## Gossypium hirsutum Probable calcium-binding protein CML27 (LOC107930954)

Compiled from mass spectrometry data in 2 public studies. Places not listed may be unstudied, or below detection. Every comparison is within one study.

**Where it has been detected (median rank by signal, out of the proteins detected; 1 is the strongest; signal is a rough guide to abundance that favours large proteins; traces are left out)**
• mature pollen [#580 of 4400 (1 study)]
• pollen [#260 of 810 (1 study)]
• pollen, binucleate microspore stage [#1900 of 4500 (1 study)]
• leaf [#1600 of 3000 (1 study)]
• pollen, tetrad stage [#2600 of 4400 (1 study)]